# Rattus norvegicus Slc25a29 (Mitochondrial basic amino acids transporter) [Q5HZE0]

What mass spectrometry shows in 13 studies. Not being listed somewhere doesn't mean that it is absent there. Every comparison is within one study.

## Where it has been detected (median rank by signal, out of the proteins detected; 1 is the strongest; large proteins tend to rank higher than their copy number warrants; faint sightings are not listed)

  kidney tubules — rank 2000 of 5900 (1 study)
  prostate — rank 1700 of 3900 (1 study)
  glomerulus — rank 2400 of 6200 (1 study)
  heart — rank 3000 of 6400 (3 studies, 2600 to 3100)
  hippocampus — rank 3400 of 8000 (3 studies, 2400 to 4800)
  spinal cord — rank 3000 of 6000 (2 studies, 2900 to 3100)
  trigeminal ganglion — rank 3300 of 4800 (1 study)
  kidney — rank 4400 of 7600 (2 studies, 4000 to 4800)

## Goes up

  membrane-enriched fraction of rat L6 myoblast cell line differentiated into myotubes | 1 day of differentiation vs undifferentiated myoblasts | 1.8x (n=3)
  membrane-enriched fraction of rat L6 myoblast cell line differentiated into myotubes | 3 days of differentiation vs undifferentiated myoblasts | 3x (n=3)
  membrane-enriched fraction of rat L6 myoblast cell line differentiated into myotubes | 7-day myotubes vs undifferentiated myoblasts | 5.2x (n=3)